Sqor (Sulfide:quinone oxidoreductase, mitochondrial) in Drosophila melanogaster

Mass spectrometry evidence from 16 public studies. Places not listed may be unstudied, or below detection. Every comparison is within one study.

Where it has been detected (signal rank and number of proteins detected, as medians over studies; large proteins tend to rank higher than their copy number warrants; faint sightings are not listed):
* trachea  #170 of 700 (1 study)
* female reproductive tract  #550 of 1700 (1 study)
* male accessory gland  #660 of 1500 (1 study)
* flight muscle  #850 of 2200 (1 study)
* head  #1400 of 5300 (3 studies, 1200 to 2000)
* midgut  #860 of 1900 (2 studies, 630 to 1100)
* testis  #1700 of 5700 (1 study)
* larva  #1600 of 5100 (2 studies, 1200 to 2000)
* prepupa  #1900 of 6900 (1 study)
* embryo  #970 of 1600 (1 study)
* S2R+ cells  #2000 of 4200 (1 study)

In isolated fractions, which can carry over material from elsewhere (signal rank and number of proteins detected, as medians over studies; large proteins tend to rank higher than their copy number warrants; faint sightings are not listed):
* Kc167 cells, nucleus  #610 of 3600 (1 study)
* L2-4 cells, soluble nuclear extract  #760 of 3800 (1 study)
* L2-4 cells, chromatin  #910 of 3400 (1 study)
* L2-4 cells, membranes  #1200 of 3900 (1 study)

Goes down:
* indirect flight muscles of adult Drosophila melanogaster | salm knockdown vs wild type | 5.4-fold (n=2)

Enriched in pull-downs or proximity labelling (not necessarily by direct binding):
* NeutrAvidin pull-downs of biotinylated proteins from fat body of Drosophila melanogaster larvae 6 h after wing imaginal disc ablation | Golgi Mgat2-TurboID vs cytosolic V5-TurboID labeling | 9.3-fold (n=3)
* NeutrAvidin pull-downs of biotinylated proteins from fat body of Drosophila melanogaster larvae 6 h after wing imaginal disc ablation | ER BirA*G3-ER vs cytosolic V5-TurboID labeling | 11-fold (n=3)

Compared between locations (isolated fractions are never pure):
* Drosophila melanogaster | jump muscle vs flight muscle | 4.8-fold lower (n=2)